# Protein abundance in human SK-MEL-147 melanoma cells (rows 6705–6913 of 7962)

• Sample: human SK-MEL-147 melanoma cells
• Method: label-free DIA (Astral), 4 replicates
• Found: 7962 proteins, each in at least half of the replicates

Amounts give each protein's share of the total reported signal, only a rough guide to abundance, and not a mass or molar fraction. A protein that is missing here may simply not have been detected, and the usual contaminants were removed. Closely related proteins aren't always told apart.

• ADAT1 tRNA-specific adenosine deaminase 1 [Q9BUB4]  3 ppm
• ZDHHC7 Palmitoyltransferase ZDHHC7 [Q9NXF8]  3 ppm
• HMGCL Hydroxymethylglutaryl-CoA lyase, mitochondrial [P35914]  3 ppm
• ZNF562 Zinc finger protein 562 [Q6V9R5]  3 ppm
• DMXL1 DmX-like protein 1 [Q9Y485]  3 ppm
• SQOR Sulfide:quinone oxidoreductase, mitochondrial [Q9Y6N5]  3 ppm
• GALK2 N-acetylgalactosamine kinase [Q01415]  3 ppm
• COA5 Cytochrome c oxidase assembly factor 5 [Q86WW8]  3 ppm
• SMDT1 Essential MCU regulator, mitochondrial [Q9H4I9]  3 ppm
• RBM23 Probable RNA-binding protein 23 [Q86U06]  3 ppm
• NCOA7 Nuclear receptor coactivator 7 [Q8NI08]  3 ppm
• SOCS6 Suppressor of cytokine signaling 6 [O14544]  3 ppm
• TFE3 Transcription factor E3 [P19532]  3 ppm
• MUS81 Structure-specific endonuclease subunit MUS81 [Q96NY9]  3 ppm
• RUFY3 Protein RUFY3 [Q7L099]  3 ppm
• ZNF618 Zinc finger protein 618 [Q5T7W0]  3 ppm
• CTSS Cathepsin S [P25774]  3 ppm
• DOCK4 Dedicator of cytokinesis protein 4 [Q8N1I0]  3 ppm
• USP20 Ubiquitin carboxyl-terminal hydrolase 20 [Q9Y2K6]  3 ppm
• ANKRD26 Ankyrin repeat domain-containing protein 26 [Q9UPS8]  3 ppm
• SEC61A2 Protein transport protein Sec61 subunit alpha isoform 2 [Q9H9S3]  3 ppm
• IFT27 Intraflagellar transport protein 27 homolog [Q9BW83]  3 ppm
• CLOCK Circadian locomoter output cycles protein kaput [O15516]  3 ppm
• DLC1 Rho GTPase-activating protein 7 [Q96QB1]  3 ppm
• FHIP1B FHF complex subunit HOOK-interacting protein 1B [Q8N612]  3 ppm
• NEIL2 Endonuclease 8-like 2 [Q969S2]  3 ppm
• NABP1 SOSS complex subunit B2 [Q96AH0]  3 ppm
• GIGYF1 GRB10-interacting GYF protein 1 [O75420]  3 ppm
• IGF1R Insulin-like growth factor 1 receptor [P08069]  3 ppm
• TSPYL4 Testis-specific Y-encoded-like protein 4 [Q9UJ04]  3 ppm
• VHL von Hippel-Lindau disease tumor suppressor [P40337]  3 ppm
• UBE3D E3 ubiquitin-protein ligase E3D [Q7Z6J8]  3 ppm
• DPYD Dihydropyrimidine dehydrogenase [NADP(+)] [Q12882]  3 ppm
• RBBP8 DNA endonuclease RBBP8 [Q99708]  2.9 ppm
• NGRN Neugrin [Q9NPE2]  2.9 ppm
• SETD1B Histone-lysine N-methyltransferase SETD1B [Q9UPS6]  2.9 ppm
• SEMA4C Semaphorin-4C [Q9C0C4]  2.9 ppm
• CROT Peroxisomal carnitine O-octanoyltransferase [Q9UKG9]  2.9 ppm
• POMGNT2 Protein O-linked-mannose beta-1,4-N-acetylglucosaminyltransferase 2 [Q8NAT1]  2.9 ppm
• C1orf226 Uncharacterized protein C1orf226 [A1L170]  2.9 ppm
• MELK Maternal embryonic leucine zipper kinase [Q14680]  2.9 ppm
• HOXB9 Homeobox protein Hox-B9 [P17482]  2.9 ppm
• ADNP2 Activity-dependent neuroprotector homeobox protein 2 [Q6IQ32]  2.9 ppm
• MED26 Mediator of RNA polymerase II transcription subunit 26 [O95402]  2.9 ppm
• TMEM164 Transmembrane protein 164 [Q5U3C3]  2.9 ppm
• ALAS1 5-aminolevulinate synthase, non-specific, mitochondrial [P13196]  2.9 ppm
• ATP9A Probable phospholipid-transporting ATPase IIA [O75110]  2.9 ppm
• CCDC186 Coiled-coil domain-containing protein 186 [Q7Z3E2]  2.9 ppm
• CHRAC1 Chromatin accessibility complex protein 1 [Q9NRG0]  2.9 ppm
• ZNF532 Zinc finger protein 532 [Q9HCE3]  2.9 ppm
• PMS2 Mismatch repair endonuclease PMS2 [P54278]  2.9 ppm
• TRIM38 E3 ubiquitin-protein ligase TRIM38 [O00635]  2.9 ppm
• PTPMT1 Phosphatidylglycerophosphatase and protein-tyrosine phosphatase 1 [Q8WUK0]  2.9 ppm
• PEAK1 Inactive tyrosine-protein kinase PEAK1 [Q9H792]  2.9 ppm
• AP1S3 AP-1 complex subunit sigma-3 [Q96PC3]  2.9 ppm
• XPR1 Solute carrier family 53 member 1 [Q9UBH6]  2.9 ppm
• MAP4K3 Mitogen-activated protein kinase kinase kinase kinase 3 [Q8IVH8]  2.9 ppm
• CYSTM1 Cysteine-rich and transmembrane domain-containing protein 1 [Q9H1C7]  2.9 ppm
• PIGQ Phosphatidylinositol N-acetylglucosaminyltransferase subunit Q [Q9BRB3]  2.9 ppm
• SEPSECS O-phosphoseryl-tRNA(Sec) selenium transferase [Q9HD40]  2.9 ppm
• BACE2 Beta-secretase 2 [Q9Y5Z0]  2.9 ppm
• PARP16 Protein mono-ADP-ribosyltransferase PARP16 [Q8N5Y8]  2.9 ppm
• MINK1 Misshapen-like kinase 1 [Q8N4C8]  2.9 ppm
• SLC16A2 Monocarboxylate transporter 8 [P36021]  2.9 ppm
• DNAL1 Dynein axonemal light chain 1 [Q4LDG9]  2.8 ppm
• PHF1 PHD finger protein 1 [O43189]  2.8 ppm
• ZNF318 Zinc finger protein 318 [Q5VUA4]  2.8 ppm
• CNOT6L CCR4-NOT transcription complex subunit 6-like [Q96LI5]  2.8 ppm
• DDHD1 Phospholipase DDHD1 [Q8NEL9]  2.8 ppm
• SPG11 Spatacsin [Q96JI7]  2.8 ppm
• KDM5B Lysine-specific demethylase 5B [Q9UGL1]  2.8 ppm
• NOTCH2 Neurogenic locus notch homolog protein 2 [Q04721]  2.8 ppm
• GLUD2 Glutamate dehydrogenase 2, mitochondrial [P49448]  2.8 ppm
• TOR3A Torsin-3A [Q9H497]  2.8 ppm
• TMOD1 Tropomodulin-1 [P28289]  2.8 ppm
• FBN2 Fibrillin-2 [P35556]  2.8 ppm
• CHN1 N-chimaerin [P15882]  2.8 ppm
• HSCB Iron-sulfur cluster co-chaperone protein HscB [Q8IWL3]  2.8 ppm
• RHPN2 Rhophilin-2 [Q8IUC4]  2.8 ppm
• RBMS3 RNA-binding motif, single-stranded-interacting protein 3 [Q6XE24]  2.8 ppm
• ZNF444 Zinc finger protein 444 [Q8N0Y2]  2.8 ppm
• RNF149 E3 ubiquitin-protein ligase RNF149 [Q8NC42]  2.8 ppm
• NADK NAD kinase [O95544]  2.8 ppm
• SLC25A36 Solute carrier family 25 member 36 [Q96CQ1]  2.8 ppm
• LRRC58 Leucine-rich repeat-containing protein 58 [Q96CX6]  2.8 ppm
• NDRG2 Protein NDRG2 [Q9UN36]  2.8 ppm
• EEF1AKMT4/EEF1AKMT4-ECE2 EEF1A lysine methyltransferase 4 [P0DPD7]  2.8 ppm
• FAM118A Protein FAM118A [Q9NWS6]  2.8 ppm
• MSANTD2 Myb/SANT-like DNA-binding domain-containing protein 2 [Q6P1R3]  2.8 ppm
• SLC27A1 Long-chain fatty acid transport protein 1 [Q6PCB7]  2.8 ppm
• RCBTB1 RCC1 and BTB domain-containing protein 1 [Q8NDN9]  2.8 ppm
• CNNM4 Metal transporter CNNM4 [Q6P4Q7]  2.8 ppm
• WHAMM WASP homolog-associated protein with actin, membranes and microtubules [Q8TF30]  2.8 ppm
• MED22 Mediator of RNA polymerase II transcription subunit 22 [Q15528]  2.8 ppm
• FAM76B Protein FAM76B [Q5HYJ3]  2.8 ppm
• PARP10 Protein mono-ADP-ribosyltransferase PARP10 [Q53GL7]  2.8 ppm
• IKZF4 Zinc finger protein Eos [Q9H2S9]  2.8 ppm
• FABP7 Fatty acid-binding protein, brain [O15540]  2.8 ppm
• SPG7 Mitochondrial inner membrane m-AAA protease component paraplegin [Q9UQ90]  2.8 ppm
• TSHZ3 Teashirt homolog 3 [Q63HK5]  2.8 ppm
• RGL2 Ral guanine nucleotide dissociation stimulator-like 2 [O15211]  2.8 ppm
• PTCD2 Pentatricopeptide repeat-containing protein 2, mitochondrial [Q8WV60]  2.8 ppm
• HCFC2 Host cell factor 2 [Q9Y5Z7]  2.8 ppm
• IPPK Inositol-pentakisphosphate 2-kinase [Q9H8X2]  2.8 ppm
• SNX29 Sorting nexin-29 [Q8TEQ0]  2.8 ppm
• SSBP4 Single-stranded DNA-binding protein 4 [Q9BWG4]  2.8 ppm
• TYW5 tRNA wybutosine-synthesizing protein 5 [A2RUC4]  2.8 ppm
• ARF3 ADP-ribosylation factor 3 [P61204]  2.8 ppm
• CHIC2 Cysteine-rich hydrophobic domain-containing protein 2 [Q9UKJ5]  2.8 ppm
• PABIR1 PPP2R1A-PPP2R2A-interacting phosphatase regulator 1 [Q96E09]  2.8 ppm
• KANSL1 KAT8 regulatory NSL complex subunit 1 [Q7Z3B3]  2.8 ppm
• FITM2 Acyl-coenzyme A diphosphatase FITM2 [Q8N6M3]  2.7 ppm
• GPATCH2 G patch domain-containing protein 2 [Q9NW75]  2.7 ppm
• PNMA1 Paraneoplastic antigen Ma1 [Q8ND90]  2.7 ppm
• PTPRK Receptor-type tyrosine-protein phosphatase kappa [Q15262]  2.7 ppm
• TBC1D1 TBC1 domain family member 1 [Q86TI0]  2.7 ppm
• MON1A Vacuolar fusion protein MON1 homolog A [Q86VX9]  2.7 ppm
• FBXL15 F-box/LRR-repeat protein 15 [Q9H469]  2.7 ppm
• UNC119 Protein unc-119 homolog A [Q13432]  2.7 ppm
• ATP11B Phospholipid-transporting ATPase IF [Q9Y2G3]  2.7 ppm
• PPP1R13B Apoptosis-stimulating of p53 protein 1 [Q96KQ4]  2.7 ppm
• ZSCAN25 Zinc finger and SCAN domain-containing protein 25 [Q6NSZ9]  2.7 ppm
• COL5A2 Collagen alpha-2(V) chain [P05997]  2.7 ppm
• EPHA5 Ephrin type-A receptor 5 [P54756]  2.7 ppm
• MROH1 Maestro heat-like repeat-containing protein family member 1 [Q8NDA8]  2.7 ppm
• NBEA Neurobeachin [Q8NFP9]  2.7 ppm
• HELB DNA helicase B [Q8NG08]  2.7 ppm
• IFT70B/IFT70A Intraflagellar transport protein 70B [Q8N4P2]  2.7 ppm
• STK32C Serine/threonine-protein kinase 32C [Q86UX6]  2.7 ppm
• PTOV1 Prostate tumor-overexpressed gene 1 protein [Q86YD1]  2.7 ppm
• NMNAT1 Nicotinamide/nicotinic acid mononucleotide adenylyltransferase 1 [Q9HAN9]  2.7 ppm
• RECQL5 ATP-dependent DNA helicase Q5 [O94762]  2.7 ppm
• TMCC3 Transmembrane and coiled-coil domain protein 3 [Q9ULS5]  2.7 ppm
• ANGEL2 Protein angel homolog 2 [Q5VTE6]  2.7 ppm
• TMBIM1 Protein lifeguard 3 [Q969X1]  2.7 ppm
• DTWD1 tRNA-uridine aminocarboxypropyltransferase 1 [Q8N5C7]  2.7 ppm
• PANX1 Pannexin-1 [Q96RD7]  2.7 ppm
• DKK3 Dickkopf-related protein 3 [Q9UBP4]  2.7 ppm
• ZNF672 Zinc finger protein 672 [Q499Z4]  2.7 ppm
• VPS13D Intermembrane lipid transfer protein VPS13D [Q5THJ4]  2.7 ppm
• MSANTD3 Myb/SANT-like DNA-binding domain-containing protein 3 [Q96H12]  2.7 ppm
• TNK2 Activated CDC42 kinase 1 [Q07912]  2.7 ppm
• PRPF40B Pre-mRNA-processing factor 40 homolog B [Q6NWY9]  2.7 ppm
• KIF7 Kinesin-like protein KIF7 [Q2M1P5]  2.7 ppm
• RAB3IP Rab-3A-interacting protein [Q96QF0]  2.7 ppm
• FAM98C Protein FAM98C [Q17RN3]  2.7 ppm
• MFSD8 Major facilitator superfamily domain-containing protein 8 [Q8NHS3]  2.7 ppm
• MT-CO1 Cytochrome c oxidase subunit 1 [P00395]  2.7 ppm
• STRADA STE20-related kinase adapter protein alpha [Q7RTN6]  2.7 ppm
• LTO1 Protein LTO1 homolog [Q8WV07]  2.7 ppm
• BORCS7 BLOC-1-related complex subunit 7 [Q96B45]  2.7 ppm
• EXO1 Exonuclease 1 [Q9UQ84]  2.7 ppm
• ADARB1 Double-stranded RNA-specific editase 1 [P78563]  2.7 ppm
• TVP23C/TVP23B Golgi apparatus membrane protein TVP23 homolog C [Q96ET8]  2.7 ppm
• SHQ1 Protein SHQ1 homolog [Q6PI26]  2.7 ppm
• TTC14 Tetratricopeptide repeat protein 14 [Q96N46]  2.7 ppm
• METTL18 Histidine protein methyltransferase 1 homolog [O95568]  2.6 ppm
• CORO2A Coronin-2A [Q92828]  2.6 ppm
• CCDC61 Centrosomal protein CCDC61 [Q9Y6R9]  2.6 ppm
• TBC1D9 TBC1 domain family member 9 [Q6ZT07]  2.6 ppm
• COL6A1 Collagen alpha-1(VI) chain [P12109]  2.6 ppm
• ATXN1 Ataxin-1 [P54253]  2.6 ppm
• HEXIM2 Protein HEXIM2 [Q96MH2]  2.6 ppm
• SGO2 Shugoshin 2 [Q562F6]  2.6 ppm
• GPATCH2L G patch domain-containing protein 2-like [Q9NWQ4]  2.6 ppm
• HOOK2 Protein Hook homolog 2 [Q96ED9]  2.6 ppm
• DUSP14 Dual specificity protein phosphatase 14 [O95147]  2.6 ppm
• CSGALNACT2 Chondroitin sulfate N-acetylgalactosaminyltransferase 2 [Q8N6G5]  2.6 ppm
• SIX4 Homeobox protein SIX4 [Q9UIU6]  2.6 ppm
• PLEKHG2 Pleckstrin homology domain-containing family G member 2 [Q9H7P9]  2.6 ppm
• JMY Junction-mediating and -regulatory protein [Q8N9B5]  2.6 ppm
• FBXW8 F-box/WD repeat-containing protein 8 [Q8N3Y1]  2.6 ppm
• CDCA7 Cell division cycle-associated protein 7 [Q9BWT1]  2.6 ppm
• ABCD1 ATP-binding cassette sub-family D member 1 [P33897]  2.6 ppm
• TEDC2 Tubulin epsilon and delta complex protein 2 [Q7L2K0]  2.6 ppm
• RBMS1 RNA-binding motif, single-stranded-interacting protein 1 [P29558]  2.6 ppm
• IQCB1 IQ calmodulin-binding motif-containing protein 1 [Q15051]  2.6 ppm
• CENATAC Centrosomal AT-AC splicing factor [Q86UT8]  2.6 ppm
• TDRKH Tudor and KH domain-containing protein [Q9Y2W6]  2.6 ppm
• MSL1 Male-specific lethal 1 homolog [Q68DK7]  2.6 ppm
• TAF8 Transcription initiation factor TFIID subunit 8 [Q7Z7C8]  2.6 ppm
• HLA-DPB1 HLA class II histocompatibility antigen, DP beta 1 chain [P04440]  2.6 ppm
• ST3GAL2 CMP-N-acetylneuraminate-beta-galactosamide-alpha-2,3-sialyltransferase 2 [Q16842]  2.6 ppm
• GGNBP2 Gametogenetin-binding protein 2 [Q9H3C7]  2.6 ppm
• NFIX Nuclear factor 1 X-type [Q14938]  2.6 ppm
• ZFHX4 Zinc finger homeobox protein 4 [Q86UP3]  2.6 ppm
• ZNF292 Zinc finger protein 292 [O60281]  2.6 ppm
• AP5M1 AP-5 complex subunit mu-1 [Q9H0R1]  2.6 ppm
• LRP10 Low-density lipoprotein receptor-related protein 10 [Q7Z4F1]  2.6 ppm
• TOR2A Torsin-2A [Q5JU69]  2.6 ppm
• ZDHHC6 Palmitoyltransferase ZDHHC6 [Q9H6R6]  2.6 ppm
• ZNF48 Zinc finger protein 48 [Q96MX3]  2.6 ppm
• PDZD11 PDZ domain-containing protein 11 [Q5EBL8]  2.6 ppm
• WDTC1 WD and tetratricopeptide repeats protein 1 [Q8N5D0]  2.5 ppm
• TDG G/T mismatch-specific thymine DNA glycosylase [Q13569]  2.5 ppm
• RANGRF Ran guanine nucleotide release factor [Q9HD47]  2.5 ppm
• FZD6 Frizzled-6 [O60353]  2.5 ppm
• HROB Homologous recombination OB-fold protein [Q8N3J3]  2.5 ppm
• ADCY3 Adenylate cyclase type 3 [O60266]  2.5 ppm
• SENP1 Sentrin-specific protease 1 [Q9P0U3]  2.5 ppm
• NEGR1 Neuronal growth regulator 1 [Q7Z3B1]  2.5 ppm
• B3GNT2 N-acetyllactosaminide beta-1,3-N-acetylglucosaminyltransferase 2 [Q9NY97]  2.5 ppm
• TM2D2 TM2 domain-containing protein 2 [Q9BX73]  2.5 ppm
• SSBP3 Single-stranded DNA-binding protein 3 [Q9BWW4]  2.5 ppm
• PPP1R9A Neurabin-1 [Q9ULJ8]  2.5 ppm
• RAD51 DNA repair protein RAD51 homolog 1 [Q06609]  2.5 ppm
• TSTD2 Thiosulfate sulfurtransferase/rhodanese-like domain-containing protein 2 [Q5T7W7]  2.5 ppm
• NFX1 Transcriptional repressor NF-X1 [Q12986]  2.5 ppm
• TGFBR1 TGF-beta receptor type-1 [P36897]  2.5 ppm